# Rab11fip1 (Rab11 family-interacting protein 1) in Mus musculus

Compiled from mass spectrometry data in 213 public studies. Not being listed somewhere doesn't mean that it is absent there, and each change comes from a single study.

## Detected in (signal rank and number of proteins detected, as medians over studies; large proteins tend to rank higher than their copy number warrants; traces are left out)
  marginal zone B cells [no. 290 of 4900 (1 study)]
  splenic marginal zone B cells [no. 290 of 4900 (1 study)]
  tendon [no. 320 of 2300 (1 study)]
  circle of Willis [no. 480 of 4000 (1 study)]
  cardiac outflow tract [no. 1100 of 6200 (1 study)]
  fibroblasts [no. 1000 of 4800 (1 study)]
  peritoneal mast cells [no. 1100 of 4700 (1 study)]
  MutuDC cells [no. 1300 of 6400 (1 study)]
  bone marrow neutrophils [no. 1100 of 4000 (3 studies, 450 to 1200)]
  synovial fluid cells [no. 1000 of 3100 (1 study)]
  hepatoma cells [no. 1800 of 8600 (1 study)]
  naive CD4+ T cells [no. 1300 of 4200 (2 studies, 1000 to 1500)]
  neural stem cells [no. 1100 of 3100 (1 study)]
  lung neutrophils [no. 1300 of 4000 (2 studies, 1200 to 1300)]
  colon epithelium (Mus musculus with Citrobacter rodentium) [no. 1600 of 6300 (1 study)]
  forebrain [no. 1900 of 7600 (1 study)]
  Hoxb8-derived neutrophils [no. 1400 of 3900 (1 study)]
  nucleus pulposus [no. 1500 of 4300 (1 study)]
  RAW264.7 cells [no. 1200 of 2800 (3 studies, 560 to 3800)]
  bone marrow-derived dendritic cells [no. 1300 of 2900 (2 studies, 1000 to 1500)]
  lung adenocarcinoma cells [no. 1800 of 5500 (1 study)]
  AML cells [no. 1900 of 5600 (1 study)]
  lung fibroblasts [no. 2100 of 7100 (1 study)]
  peritoneal exudate cells [no. 1800 of 4700 (1 study)]
  blood myeloid cells [no. 2000 of 6000 (1 study)]
  gastruloids [no. 2000 of 5500 (1 study)]
  spinal cord macrophages [no. 2500 of 8400 (1 study)]
  femur [no. 2200 of 6200 (1 study)]
  bone marrow-derived macrophages [no. 2200 of 6200 (5 studies, 1400 to 2800)]
  lung [no. 2200 of 6300 (14 studies, middle half 1600 to 3200)]
  MIN6 cells [no. 2600 of 8300 (1 study)]
  mammary tumor cells [no. 1500 of 2700 (1 study)]
  colon epithelial cells [no. 2000 of 4700 (5 studies, 1600 to 2100)]
  oocytes [no. 2000 of 4700 (2 studies, 960 to 3100)]
  mIMCD-3 cells [no. 2100 of 5100 (2 studies, 2000 to 2300)]
  pelvis [no. 2300 of 6100 (1 study)]
  CGR8 cells [no. 2300 of 6000 (1 study)]
  bone marrow-derived dendritic cells (Mus musculus with Murine coronavirus) [no. 1500 of 2600 (1 study)]
  forearm bone [no. 2400 of 6400 (1 study)]
  KP-1 cells [no. 1800 of 3600 (1 study)]
  induced regulatory T cells [no. 1900 of 3800 (1 study)]
  Ba/F3 cells [no. 2400 of 5700 (1 study)]
  brain endothelial cells [no. 2100 of 4300 (5 studies, 1000 to 2400)]
  activated CD4+ T cells [no. 2200 of 4600 (2 studies, 1400 to 3000)]
  spleen T cells [no. 1900 of 3300 (1 study)]
  pluripotent stem cells [no. 2800 of 7000 (1 study)]
  KPK cells [no. 2000 of 3700 (1 study)]
  intestinal organoids [no. 2300 of 4600 (1 study)]
  MH22a cells [no. 2700 of 6300 (1 study)]
  testis [no. 2800 of 6600 (6 studies, 1600 to 3500)]
  intestine [no. 3000 of 7600 (3 studies, 2900 to 3100)]
  Hepa 1-6 cells [no. 3000 of 7800 (1 study)]
  intestinal epithelial cells [no. 3000 of 7300 (1 study)]
  glomerulus [no. 2600 of 5300 (2 studies, 1600 to 3500)]
  glomeruli [no. 3500 of 9700 (1 study)]
  NIH-3T3 cells [no. 2700 of 5800 (2 studies, 2500 to 3000)]
  colon [no. 3200 of 8200 (4 studies, 1900 to 5200)]
  cecum [no. 2300 of 4200 (1 study)]
  Paneth cells (Mus musculus with Salmonella enterica) [no. 2400 of 4600 (1 study)]
  Th2 cells [no. 3200 of 7200 (2 studies, 3000 to 3300)]
  preosteoclasts [no. 2800 of 5600 (1 study)]
  paw skin [no. 3100 of 6900 (2 studies, 2900 to 3300)]
  small intestine [no. 2700 of 5200 (1 study)]
  Paneth cells [no. 2500 of 4600 (1 study)]
  γδT17 cells [no. 2900 of 6100 (1 study)]
  distal colon [no. 2900 of 6000 (1 study)]
  small cell lung cancer cells [no. 2900 of 5700 (1 study)]
  ileum [no. 3000 of 6100 (1 study)]
  head [no. 2900 of 5800 (1 study)]
  bone marrow monocytes [no. 2500 of 4100 (1 study)]
  anterior presomitic mesoderm [no. 3400 of 7500 (1 study)]
  proximal colon [no. 3000 of 5900 (1 study)]
  embryo [no. 2900 of 5400 (2 studies, 2300 to 3400)]
  epididymal white adipose tissue [no. 2600 of 4400 (1 study)]
  cytotoxic T cells [no. 3200 of 6600 (5 studies, 1900 to 4100)]
  pancreatic islets [no. 3700 of 8400 (3 studies, 3400 to 4300)]
  B cells [no. 3300 of 6800 (2 studies, 2600 to 4000)]
  intestinal crypts [no. 2600 of 4100 (1 study)]
  alveolar macrophages [no. 2600 of 4000 (1 study)]
  lymph node T cells [no. 3400 of 7000 (1 study)]
  microglia [no. 3500 of 7000 (3 studies, 2500 to 4900)]
  CD8+ T cells [no. 3400 of 6800 (6 studies, 870 to 4500)]
  blastocyst [no. 2800 of 4400 (3 studies, 1700 to 3000)]
  frontal cortex [no. 2700 of 4200 (1 study)]
  embryonic stem cells [no. 3100 of 5300 (20 studies, middle half 2400 to 3400)]
  LM3 cells [no. 3200 of 5800 (1 study)]
  round spermatids [no. 3100 of 5200 (1 study)]
  somites [no. 3700 of 7500 (1 study)]
  cultured microglia [no. 3600 of 7000 (1 study)]
  gastric epithelial cells [no. 2900 of 4400 (1 study)]
  small intestine epithelium [no. 3100 of 4900 (1 study)]
  T cells [no. 3400 of 6100 (3 studies, 2200 to 4500)]
  C2C12 cells [no. 3800 of 7200 (1 study)]
  posterior presomitic mesoderm [no. 3800 of 7400 (1 study)]
  stomach [no. 3900 of 7700 (3 studies, 3800 to 4600)]
  BMA3.1A7 cells [no. 3300 of 5500 (1 study)]
  thymus [no. 4000 of 8000 (1 study)]
  liver [no. 3700 of 6500 (5 studies, 2700 to 6200)]
  calvaria [no. 3200 of 4600 (1 study)]
  large intestine [no. 4000 of 7300 (1 study)]
  J774A.1 cells [no. 3700 of 5900 (1 study)]
  hepatocytes [no. 4000 of 7100 (2 studies, 4000 to 4100)]
  skin fibroblasts [no. 3600 of 5400 (1 study)]
  immortalized bone marrow-derived macrophages [no. 3500 of 5100 (1 study)]
  pancreas [no. 4400 of 7900 (1 study)]
  BV-2 cells [no. 3900 of 6200 (3 studies, 1500 to 4000)]
  embryonic fibroblasts [no. 4100 of 6800 (7 studies, 2400 to 5100)]
  CD4+ T cells [no. 4200 of 7100 (5 studies, 2400 to 5100)]
  pancreatic cancer organoids [no. 3600 of 5100 (1 study)]
  podocytes [no. 4400 of 7400 (1 study)]
  spleen [no. 4700 of 8300 (3 studies, 2200 to 5000)]
  brain [no. 4600 of 7800 (3 studies, 3900 to 5700)]
  pancreatic cancer cells [no. 4400 of 7100 (1 study)]
  blood progenitor cells [no. 4800 of 8300 (1 study)]
  hematopoietic progenitor cells [no. 4300 of 6600 (1 study)]
  bone marrow inflammatory monocytes [no. 4500 of 6700 (1 study)]
  kidney [no. 4600 of 6800 (3 studies, 3800 to 4600)]
  kidney glomerulus [no. 6000 of 8800 (1 study)]

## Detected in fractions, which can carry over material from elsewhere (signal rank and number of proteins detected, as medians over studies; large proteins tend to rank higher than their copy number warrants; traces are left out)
  J774 macrophages, light membranes [no. 400 of 3100 (1 study)]
  bone marrow-derived dendritic cells, phagosomes [no. 520 of 2300 (1 study)]
  bone marrow neutrophils, neutrophil extracellular traps [no. 1300 of 4600 (1 study)]

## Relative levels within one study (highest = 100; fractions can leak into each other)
  morula 100, 8-cell embryo 89, blastocyst 89, 4-cell embryo 59, down to MII oocytes 20

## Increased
  8-cell embryo vs 4-cell embryo — mouse oocytes and preimplantation embryos — 1.5× (n=3)
  activated vs naive — primary B cells from mouse lymph nodes — 3.5× (n=3)
  LPS and IL-4 (24 h) vs naive — CD19+ B cells sorted from lymph nodes of adult C57BL/6 mice — 1.8× (n=3)
  anti-CD40 + IL-4 (40 h) vs naive — B cells purified from lymph nodes of adult C57BL/6 mice — 2.9× (n=3)
  anti-IgM (40 h) vs naive — B cells purified from lymph nodes of adult C57BL/6 mice — 3.5× (n=3)
  anti-IgM + anti-CD40 (40 h) vs naive — B cells purified from lymph nodes of adult C57BL/6 mice — 3× (n=3)
  anti-IgM + anti-CD40 + IL-4 (40 h) vs naive — B cells purified from lymph nodes of adult C57BL/6 mice — 3.1× (n=3)
  anti-IgM + IL-4 (40 h) vs naive — B cells purified from lymph nodes of adult C57BL/6 mice — 4× (n=3)
  mTOR inhibitor (5 days) vs normal E4.5 — single pre-implantation mouse embryos — 1.6× (n=4)
  CD3/CD28 activation for 48 h vs non-stimulated, empty vector — primary CD4+ T cells from mice transduced with an empty vector — 1.6× (n=4)
  day 4 neutrophils vs day 0 progenitors, control cells — neutrophils differentiated from mouse Hoxb8 cells for 4 days vs mouse Hoxb8 cell-derived progenitors, before differentiation — 6.3× (n=3)
  LPS (24 h) vs untreated, in wild type cells — immortalized adult-derived mouse microglial (IMG) cells — 4.5× (n=3)
  LPS (24 h) vs untreated, in Kdm5b knockout cells — immortalized adult-derived mouse microglial (IMG) cells — 3× (n=3)
  LPS (200 ng/ml, 8 h) vs untreated — immortalized bone marrow-derived macrophages (iBMDMs) from mouse — 3.7× (n=4)
  extracellular Kdo2-lipid A (1 ng/mL, 24 h) vs untreated — immortalized bone-marrow-derived macrophages from mice — 2.8× (n=3)
  transfected Kdo2-lipid A (1 ng/mL, 24 h) vs untreated — immortalized bone-marrow-derived macrophages from mice — 1.8× (n=3)
  Pam3CSK4 priming then transfected Kdo2-lipid A vs untreated — immortalized bone-marrow-derived macrophages from mice — 2.9× (n=3)
  Pam3CSK4 priming then transfected lipid IVa vs untreated — immortalized bone-marrow-derived macrophages from mice — 2.2× (n=3)
  LPS (6 h) vs untreated — immortalized mouse macrophages (wild type) — 2.6× (n=3)
  LPS (24 h) vs untreated — immortalized mouse macrophages (wild type) — 2.4× (n=3)
  LPS (24 h) vs untreated, in MARCKS knockout cells — immortalized mouse macrophages with CRISPR MARCKS knockout — 1.6× (n=3)
  wild-type Citrobacter rodentium infection vs uninfected — intestinal epithelial cells isolated from the colon of mice — 1.3× (n=2)
  Mycobacterium tuberculosis infection (MOI 5, 24 h) vs uninfected — J774.2 mouse macrophage cells — 1.7× (n=3)
  Slc33a1 knockout with empty vector vs Slc33a1 cDNA add-back — Slc33a1 knockout KPK mouse lung cancer cells — 1.4× (n=3)
  hepatocyte Tsc1 knockout with RagA GTP vs wild type — livers of adult female mice after 24 h fasting — 1.3× (n=4)
  advanced NASH (fibrotic) vs normal — liver of mice — 2× (n=8)
  hepatocyte-specific Atg7 knockout vs control — cytoplasmic fraction of livers from 3-month-old C57BL/6 mice — 3.7×
  hepatocyte Atg7 knockout with p62 S351A vs control — cytoplasmic fraction of livers from 3-month-old C57BL/6 mice — 3.1×
  Neisseria OMVs (50 µg/mL, 24 h) vs PBS — mouse macrophages in culture — 2.8× (n=3)
  LPS (100 ng/ml, 24 h) vs untrained — macrophages differentiated in culture from mouse Hoxb8 progenitors with M-CSF — 3.6× (n=4)
  poly(I:C) (10 µg/ml, 24 h) vs untrained — macrophages differentiated in culture from mouse Hoxb8 progenitors with M-CSF — 2.5× (n=4)
  tirapazamine-resistant subline (kept in 5 µM tirapazamine) vs parental line — mouse MH22a hepatoma cells — 1.4× (n=3)
  CpG vs mock — MutuDC dendritic cell line from mouse — 2× (n=3)
  IFN-γ and LPS (24 h) vs untreated — mouse RAW264.7 macrophage cell line — 4× (n=3, technical repeats)
  LPS vs untreated, in ROSA control knockout cells — RAW264.7-Dox-Cas9 mouse macrophage cells with Cas9 induced by doxycycline — 2.1× (n=3)

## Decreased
  FOXO inhibitor vs none, both under mTOR inhibitor for 5 days — single pre-implantation mouse embryos — 2.4× (n=4)
  FOXO inhibitor vs none, both with L-carnitine under mTOR inhibitor for 5 days — single pre-implantation mouse embryos — 1.6× (n=5)
  methyl beta-cyclodextrin (24 h) vs vehicle — membrane fraction of bone marrow cells from INR leukemic mice cultured ex vivo — 1.6× (n=3)
  Candida albicans infection (5 days) vs PBS injection — flow-sorted bone marrow neutrophils of adult mice — 1.7× (n=3)
  Psme3 siRNA vs control luciferase siRNA — mouse C2C12 myoblast cells — 1.7× (n=2)
  day 3 vs day 0 of reprogramming, CYLD-deficient — mouse embryonic fibroblasts and early iPSC colonies during reprogramming with Yamanaka factors — 1.8× (n=3)
  serum/LIF steady state vs 2iL ground state — mouse E14Tg2a embryonic stem cells — 1.6× (n=3)
  48 h vs 0 h — mouse embryonic stem cell-derived gastruloids — 1.5× (n=3)
  72 h vs 0 h — mouse embryonic stem cell-derived gastruloids — 1.5× (n=3)
  96 h vs 0 h — mouse embryonic stem cell-derived gastruloids — 1.9× (n=3)
  120 h vs 0 h — mouse embryonic stem cell-derived gastruloids — 1.8× (n=3)
  norbergenin (50 µM, 1 h) pretreatment before LPS vs LPS alone — immortalized bone marrow-derived macrophages (iBMDMs) from mouse — 3.4× (n=4)
  extracellular lipid IVa vs extracellular Kdo2-lipid A (1 ng/mL, 24 h) — immortalized bone-marrow-derived macrophages from mice — 5.8× (n=3)
  postnatal day 15 vs day 10 — oocytes isolated from mouse ovaries — 2.5× (n=6)
  zygotene vs leptotene spermatocytes — sorted male germ cells from mouse testis — 1.7× (n=3)

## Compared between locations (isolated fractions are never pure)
  isolated brain endothelial cells vs full brain tissue — Mus musculus — 11× higher (n=4)
  kidney vs brain — Mus musculus — 1.5× higher (n=2)
  lung vs liver, ZT7 — Mus musculus nuclear extract — 5.7× higher (n=3)
  lung vs liver, ZT10 — Mus musculus nuclear extract — 8.6× higher (n=3)

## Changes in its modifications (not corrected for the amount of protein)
  S158 phosphorylation (Q9D620): JAK2 V617F vs wild-type JAK2, both untreated — mouse Ba/F3 pro-B cells expressing JAK2 — quantified only in WT untreated (n=4)
  S158 phosphorylation (Q9D620): ruxolitinib and EPO vs EPO alone, wild-type JAK2 — mouse Ba/F3 pro-B cells expressing JAK2 — 2.4× lower (n=4)
  S158 phosphorylation (Q9D620): etoposide (0.5 µM, 4 h) vs untreated — mouse embryonic stem cells grown in SILAC medium — 1.7× higher (n=2)
  S158 phosphorylation (Q9D620): BVD-523 vs no inhibitor, Erk1 R84S, day 3 — mouse NIH3T3 cell clones stably expressing human Erk1 — 2.5× lower (n=3)
  S201 phosphorylation (Q9D620): 450 mOsm/l medium vs 350 mOsm/l control, both at 37 °C — quiescent primary lung fibroblasts from mice, grown to confluence in culture — 1.5× higher (n=2)
  S204 phosphorylation (Q9D620): 450 mOsm/l medium vs 350 mOsm/l control, both at 37 °C — quiescent primary lung fibroblasts from mice, grown to confluence in culture — 1.3× higher (n=2)
  S236 phosphorylation (Q9D620): etoposide (0.5 µM, 4 h) vs untreated — mouse embryonic stem cells grown in SILAC medium — 1.6× higher (n=2)
  S236 phosphorylation (Q9D620): Fgfr2 lacking exon 18 overexpression vs GFP — mouse NMuMG mammary epithelial cells stably expressing the indicated construct — 1.6× higher (n=4)
  S282 phosphorylation (Q9D620): JAK2 V617F vs wild-type JAK2, both untreated — mouse Ba/F3 pro-B cells expressing JAK2 — 1.7× higher (n=4)
  S282 phosphorylation (Q9D620): 72 h of epiblast-like cell induction vs untreated — mouse embryonic stem cells (E14TG2a) differentiated towards epiblast-like cells — 6.6× lower (n=4)
  S339 phosphorylation (UID25623): 1 Gy X-rays vs unirradiated, 5 min after irradiation — mouse IB10 embryonic stem cells — 8.1× lower (n=6)
  S340 phosphorylation (Q9D620): ruxolitinib and EPO vs EPO alone, wild-type JAK2 — mouse Ba/F3 pro-B cells expressing JAK2 — 2.6× higher (n=4)
  S344 phosphorylation (Q9D620): EPO vs untreated, wild-type JAK2 — mouse Ba/F3 pro-B cells expressing JAK2 — 5.2× lower (n=4)
  S344 phosphorylation (Q9D620): 30 min of epiblast-like cell induction vs untreated — mouse embryonic stem cells (E14TG2a) differentiated towards epiblast-like cells — 3.2× lower (n=4)
  S344 phosphorylation (Q9D620): 72 h of epiblast-like cell induction vs untreated — mouse embryonic stem cells (E14TG2a) differentiated towards epiblast-like cells — 4.6× lower (n=4)
  S346 phosphorylation (Q9D620): etoposide (0.5 µM, 4 h) vs untreated — mouse embryonic stem cells grown in SILAC medium — 1.5× higher (n=2)
  S346 phosphorylation (Q9D620): 450 mOsm/l medium vs 350 mOsm/l control, both at 37 °C — quiescent primary lung fibroblasts from mice, grown to confluence in culture — 1.3× higher (n=2)
  S357 phosphorylation (Q9D620): 4OHT induction of cRAF-ErT2 (2 h) vs non-induced, both with DMSO — Erk1-knockout, Erk2-null mouse embryonic stem cells expressing analogue-sensitive Erk2 Q103A and inducible cRAF-ErT2 — 1.8× higher (n=3)
  S357 phosphorylation (Q9D620): 1-NM-PP1 vs DMSO pretreatment, both with 4OHT induction — Erk1-knockout, Erk2-null mouse embryonic stem cells expressing analogue-sensitive Erk2 Q103A and inducible cRAF-ErT2 — 2× lower (n=3)
  S358 phosphorylation (Q9D620): 450 mOsm/l medium vs 350 mOsm/l control, both at 37 °C — quiescent primary lung fibroblasts from mice, grown to confluence in culture — 1.7× higher (n=2)
  S358 phosphorylation (Q9D620): BVD-523 vs no inhibitor, Erk1 R84S, day 3 — mouse NIH3T3 cell clones stably expressing human Erk1 — 2× lower (n=3)
  S366 phosphorylation (Q9D620): 4OHT induction of cRAF-ErT2 (2 h) vs non-induced, both with DMSO — Erk1-knockout, Erk2-null mouse embryonic stem cells expressing analogue-sensitive Erk2 Q103A and inducible cRAF-ErT2 — 1.8× higher (n=3)
  S383 phosphorylation (Q9D620): EPO vs untreated, wild-type JAK2 — mouse Ba/F3 pro-B cells expressing JAK2 — quantified only in WT EPO (n=4)
  S383 phosphorylation (Q9D620): ruxolitinib and EPO vs EPO alone, wild-type JAK2 — mouse Ba/F3 pro-B cells expressing JAK2 — 3.4× lower (n=4)
  S383 phosphorylation (Q9D620): 4OHT induction of cRAF-ErT2 (2 h) vs non-induced, both with DMSO — Erk1-knockout, Erk2-null mouse embryonic stem cells expressing analogue-sensitive Erk2 Q103A and inducible cRAF-ErT2 — 1.9× higher (n=3)